Title: AP3S2 (AP-3 complex subunit sigma-2), Homo sapiens

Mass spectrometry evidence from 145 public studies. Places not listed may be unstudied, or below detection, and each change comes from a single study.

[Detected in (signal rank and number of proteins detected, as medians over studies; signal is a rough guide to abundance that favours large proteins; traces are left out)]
- mammary xenograft tumor (Homo sapiens with Mus musculus) | rank 1800 of 8100 (1 study)
- 2-cell embryo | rank 1700 of 6100 (1 study)
- KM12 cells | rank 1900 of 6700 (1 study)
- germinal vesicle oocytes | rank 2000 of 6000 (1 study)
- MM.1S cells | rank 2300 of 6800 (3 studies, 2000 to 2500)
- NCI-H2030 cells | rank 2200 of 6200 (1 study)
- brain | rank 2100 of 5500 (2 studies, 1800 to 2500)
- pancreatic islets | rank 2500 of 6900 (1 study)
- iPSC-derived neurons | rank 2800 of 7600 (2 studies, 2600 to 3000)
- kidney | rank 2200 of 4200 (2 studies, 2200 to 2300)
- dentate gyrus | rank 2400 of 4900 (1 study)
- MelJuSo cells | rank 2900 of 6700 (1 study)
- cerebellum | rank 2200 of 3700 (1 study)
- anterior lens capsule | rank 2700 of 5500 (1 study)
- Mast97 cells | rank 3500 of 8700 (1 study)
- SH-SY5Y cells | rank 3400 of 8400 (7 studies, 2900 to 4000)
- THP-1 cells | rank 3000 of 6000 (3 studies, 2100 to 4200)
- temporal cortex | rank 2500 of 4300 (1 study)
- MAST109 cells | rank 3600 of 8700 (1 study)
- EGI-1 cells | rank 3000 of 5800 (1 study)
- olfactory bulb | rank 2300 of 3300 (1 study)
- QBI-293 cells | rank 3300 of 7000 (1 study)
- T47D cells | rank 3000 of 5700 (2 studies, 2300 to 3800)
- differentiated neural progenitor cells | rank 3100 of 5900 (1 study)
- SK-BR-3 cells | rank 3100 of 5700 (2 studies, 2600 to 3500)
- induced pluripotent stem cells | rank 3600 of 7900 (8 studies, middle half 3500 to 4300)
- MCF7 and T47D cells | rank 3500 of 7400 (1 study)
- BE(2)-C cells | rank 3500 of 7400 (1 study)
- T-REx-293 cells | rank 3900 of 8900 (1 study)
- WM239A cells | rank 3600 of 7200 (1 study)
- MCF7 cells | rank 3600 of 7300 (6 studies, 2500 to 5500)
- THP-1 macrophages | rank 3200 of 5500 (2 studies, 2800 to 3500)
- KCNR cells | rank 4000 of 8700 (1 study)
- kidney cortex | rank 3400 of 6200 (1 study)
- Huh7 cells | rank 4000 of 8200 (5 studies, 3300 to 5400)
- IGROV1 cells | rank 3200 of 5200 (1 study)
- jejunal enteroids | rank 3600 of 6700 (1 study)
- HMy2.C1R cells | rank 3900 of 7700 (1 study)
- Flp-In 293 cells | rank 4000 of 7700 (1 study)
- BT-474 cells | rank 3600 of 6100 (3 studies, 2600 to 3700)
- D283 Med cells | rank 4600 of 9600 (1 study)
- A2780 cells | rank 4000 of 7300 (3 studies, 3400 to 4400)
- Panc 10.05 cells | rank 3500 of 5500 (1 study)
- MV4-11 cells | rank 4200 of 8100 (2 studies, 4200 to 4300)
- RCC4 cells | rank 3800 of 6300 (1 study)
- A673 cells | rank 3800 of 6300 (1 study)
- HAP1 cells | rank 4100 of 7300 (6 studies, 2000 to 6000)
- NCI-H292 cells | rank 3800 of 6000 (1 study)
- OPM-2 cells | rank 4400 of 8100 (1 study)
- EBC-1 cells | rank 4100 of 7100 (1 study)
- TT cells | rank 4400 of 8100 (1 study)
- LNCaP cells | rank 4300 of 7700 (2 studies, 4200 to 4400)
- HEK293 Flp-In cells | rank 4500 of 8400 (1 study)
- AMO-1 cells | rank 3600 of 5300 (1 study)
- A549 cells | rank 4400 of 7900 (5 studies, 3700 to 4700)
- T-ALL cells | rank 4300 of 7500 (1 study)
- prostate cancer organoids | rank 4200 of 7100 (1 study)
- induced neurons | rank 4700 of 8700 (2 studies, 4300 to 5200)
- MIA PaCa-2 cells | rank 4000 of 6100 (1 study)
- ovarian clear cell carcinoma cells | rank 4000 of 6100 (1 study)
- melanoma cells | rank 4500 of 7400 (1 study)
- MDA-MB-468 cells | rank 5500 of 11000 (1 study)
- HaCaT cells | rank 5000 of 9000 (2 studies, 4700 to 5400)
- NCI-H660 cells | rank 5200 of 9500 (1 study)
- mesangial cells | rank 4500 of 6800 (1 study)
- DLD-1 cells | rank 5200 of 9300 (2 studies, 4400 to 6000)
- HEK293T cells | rank 4800 of 7700 (10 studies, middle half 3300 to 5300)
- Panc-1 cells | rank 4500 of 7000 (2 studies, 3300 to 5800)
- embryonic stem cells | rank 4600 of 6900 (1 study)
- medulloblastoma | rank 5000 of 8200 (1 study)
- pancreatic neuroendocrine neoplasm | rank 4600 of 7000 (1 study)
- HEK293 cells | rank 4700 of 7400 (10 studies, middle half 4400 to 5100)
- HT-29 cells | rank 5400 of 9400 (2 studies, 4400 to 6300)
- medulloblastoma tumor | rank 5000 of 8300 (1 study)
- exocrine pancreas | rank 4600 of 6700 (1 study)
- prostate cancer cells | rank 5500 of 9600 (1 study)
- iPSC-derived endothelial cells | rank 4600 of 6700 (1 study)
- lung | rank 5300 of 8800 (1 study)
- K562 cells | rank 5200 of 7700 (2 studies, 5100 to 5200)
- HepG2 cells | rank 5400 of 8200 (3 studies, 5100 to 6600)
- SW620 cells | rank 5400 of 7900 (1 study)
- glioblastoma cells | rank 5800 of 8700 (2 studies, 5000 to 6600)
- LP-1 cells | rank 5700 of 8100 (1 study)
- SK-MEL-28 cells | rank 6700 of 11000 (1 study)
- 1321N1 cells | rank 7100 of 11000 (1 study)
- HCT116 cells | rank 7100 of 11000 (1 study)

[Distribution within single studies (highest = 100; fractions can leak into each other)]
- SK-BR-3 cells 100, MCF7 cells 60, HCC1937 cells 58, HCC1954 cells 53, down to BT-549 cells 36
- HCC1419 cells 100, BT-20 cells 86, T47D cells 64, HCC1143 cells 56, down to HCC38 cells 39
- G-361 cells 100, SH-4 cells 79, SK-MEL-3 cells 72, SK-MEL-1 cells 58, down to RPMI-7951 cells 18
- Huh7 cells 100, Hep3B cells 85, PH5CH hepatocytes 43, SNU-387 cells 29, down to HLE cells 11
- Huh7 cells 100, Hep3B cells 85, PH5CM-LTb1 cells 58, PH5CH-LTm cells 45, down to HLE cells 11
- fractions of neural stem cells: whole 100, cytosol 96, nucleus 44

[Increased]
- TM9SF2 knockdown vs non-targeting shRNA control — human H460 lung cancer cells — 2.2× (n=3)
- gefitinib-resistant HCC827/GR vs parental HCC827 — human HCC827 lung adenocarcinoma cells — quantified only in GR resistant (n=3)
- elesclomol with CuCl2 vs vehicle (DMSO) — human HT-1080 fibrosarcoma cells — 1.3× (n=3)
- 8 uM Bortezomib (4 h) vs untreated, proliferative cells — human IMR90 lung fibroblasts — 1.8× (n=4)
- 8 uM Bortezomib (4 h) vs untreated, senescent cells — human IMR90 lung fibroblasts — 1.6× (n=4)
- iPSC 201B7 vs parental dermal fibroblasts — human induced pluripotent stem cells 201B7 vs human dermal fibroblasts HDF1388 in culture — quantified only in iPSC (n=3)
- LIN28A overexpression vs empty vector — human K562 cells stably transduced with a lentiviral vector — 1.4× (n=3)
- differentiation day 3 (72 h) vs proliferating myoblasts (day -1) — immortalized human KM155C25 skeletal muscle satellite cells — 1.3× (n=3)
- differentiation day 4 (96 h) vs proliferating myoblasts (day -1) — immortalized human KM155C25 skeletal muscle satellite cells — 1.4× (n=3)
- LNCaP prostate cancer cells vs benign RWPE-1 cells, both in MEM — human LNCaP prostate cancer cells vs human RWPE-1 benign prostate epithelial cells — 2.8× (n=3)
- PC3 prostate cancer cells vs benign RWPE-1 cells, both in MEM — human PC3 prostate cancer cells vs human RWPE-1 benign prostate epithelial cells — 1.7× (n=3)
- rosiglitazone vs DMSO (4 days) — in vitro differentiated human SGBS adipocytes — 1.9× (n=4)
- 10 µM TBBPS vs DMSO (4 days) — in vitro differentiated human SGBS adipocytes — 1.6× (n=4)
- 10 µM TCBPS vs DMSO (4 days) — in vitro differentiated human SGBS adipocytes — 1.9× (n=4)
- rosiglitazone vs DMSO (8 days) — in vitro differentiated human SGBS adipocytes — 2× (n=3); this study has 3 more such comparisons
- retinoic acid then retinoic acid plus TPA in 3% FBS for 6 days vs undifferentiated — human SH-SY5Y neuroblastoma cells — 1.5× (n=3)
- SW620 vs SW480 cells — human SW620 colorectal adenocarcinoma cells vs human SW480 colorectal adenocarcinoma cells — 1.8× (n=3)
- PMA-differentiated M0 macrophages vs undifferentiated THP-1 monocytes — PMA-differentiated human THP-1 macrophages vs human THP-1 cells — 2.2× (n=3)
- temozolomide for 6 days vs untreated — human U251 glioblastoma cells under continuous temozolomide treatment — 1.6× (n=5)
- reconditioning with whole blood vs decellularized — tissue-engineered human veins — 3× (n=15)
- TA shRNA knockdown vs no knockdown, both with doxycycline for 9 days — human WaGa Merkel cell carcinoma cells — 1.5× (n=3)

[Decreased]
- doxycycline-induced EWSR1-ERG knockdown vs untreated — human EW-3 Ewing sarcoma cells with doxycycline-inducible EWSR1-ERG shRNA — 3.1× (n=3)
- BRG1 knockout after 8 months vs early time point — human HCT116 colorectal cancer cells — 5.4× (n=2)
- diclofenac vs DMSO vehicle — human HepG2 hepatoma cells — 1.6× (n=3)
- narciclasine (24 h) vs DMSO — human HMC3 microglial cells — 1.5× (n=3)
- Ngn2-induced neurons (18 days) vs hiPSCs — human hiPSC-derived Ngn2-induced neurons vs human hiPSCs — 2.2× (n=2)
- day 17 of differentiation vs day 0 — human induced pluripotent stem cells differentiated into keratinocytes in culture — 2.5× (n=5)
- day 3 of neuronal differentiation vs undifferentiated iPSCs — human KOLF2.1J iPSCs differentiated into neurons in culture — 7.7× (n=5)
- day 10 of neuronal differentiation vs undifferentiated iPSCs — human KOLF2.1J iPSCs differentiated into neurons in culture — 3.9× (n=5)
- day 14 of neuronal differentiation vs undifferentiated iPSCs — human KOLF2.1J iPSCs differentiated into neurons in culture — 1.9× (n=5)
- day 21 of neuronal differentiation vs undifferentiated iPSCs — human KOLF2.1J iPSCs differentiated into neurons in culture — 3.1× (n=5)
- day 28 of neuronal differentiation vs undifferentiated iPSCs — human KOLF2.1J iPSCs differentiated into neurons in culture — 3.6× (n=5)
- basal-out suspension culture vs Matrigel culture, both in differentiation medium for 6 days — human jejunal enteroids derived from adult stem cells — 1.9× (n=4)
- apical-out suspension culture vs Matrigel culture, both in differentiation medium for 6 days — human jejunal enteroids derived from adult stem cells — 2.1× (n=4)
- TBXT-inhibiting DARPin D4 vs control DARPin E3_5, both with non-targeting sgRNA — human UM-Chor1 chordoma cells expressing Cas9 — 1.8× (n=3)
- TBXT-inhibiting DARPin D4 vs control DARPin E3_5, both with IGFBP3 knockout — human UM-Chor1 chordoma cells expressing Cas9 — 1.7× (n=3)

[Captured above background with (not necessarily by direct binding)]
- 3xFLAG-AMBRA1 pull-down vs 3xFLAG alone, both with pevonedistat — anti-FLAG pull-downs from human BT-16 atypical teratoid rhabdoid tumor cells — 2.6× (n=5)
- SH-SZT2 pull-down (starved) vs SH-GFP pull-down — anti-Strep pull-downs from human HEK293 Flp-In T-REx cells inducibly expressing SH-tagged bait — 15× (n=6)
- TwinStrep-AMPK alpha1 pull-down vs vector control pull-down — Strep affinity pull-downs from human HEK293T cells — 3.8× (n=3)
- wild-type ZFP36L1-APEX2 pull-down vs GFP-APEX2 control — streptavidin pull-downs of APEX2-labelled proteins from human HEK293T cells expressing APEX2 fusion constructs — 2.5× (n=3)

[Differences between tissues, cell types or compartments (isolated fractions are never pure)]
- density fraction 4 (endo-lysosomal-enriched EVs) vs fraction 1 (plasma membrane-enriched EVs) — extracellular vesicles isolated by density gradient from postmortem brain tissue of individuals with Alzheimer's disease — 2.7× higher (n=8)
- nucleus vs cytosol, resting cells — Homo sapiens CD4+ T cells — 2.8× lower (n=3)
- membrane/organelle fraction vs cytosol, resting cells — Homo sapiens CD4+ T cells — 2× lower (n=3)
- HepG2 cells vs PH5CH hepatocytes — Homo sapiens — 1.7× lower (n=3)
- HLE cells vs PH5CH hepatocytes — Homo sapiens — 3.9× lower (n=3)
- nucleus vs whole cell input — human neural stem cells — 2.3× lower (n=4)
- nucleus vs cytosol — human neural stem cells — 2.2× lower (n=4)
- islets vs exocrine tissue, non-pregnant — Homo sapiens — 2.7× higher (n=6)